Bacteroides thetaiotaomicron BT_3964 – Putative secretory protein

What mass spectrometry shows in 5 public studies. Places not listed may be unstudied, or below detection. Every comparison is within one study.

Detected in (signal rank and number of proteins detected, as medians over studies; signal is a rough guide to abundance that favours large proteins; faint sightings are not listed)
  cultured cells	no. 570 of 1900 (3 studies, 470 to 1200)

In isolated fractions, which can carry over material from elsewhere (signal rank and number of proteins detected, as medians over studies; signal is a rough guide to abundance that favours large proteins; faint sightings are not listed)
  cultured cells, membranes	no. 300 of 3200 (1 study)

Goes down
  glucose-6-phosphate dehydrogenase (BT1221) deletion vs wild type [outer membrane vesicles from cultures of Bacteroides thetaiotaomicron VPI-5482]: 1.9-fold (n=5)
  BT1221 (G6PDH) deletion vs wild type [whole cells of Bacteroides thetaiotaomicron VPI-5482]: 1.9-fold (n=6)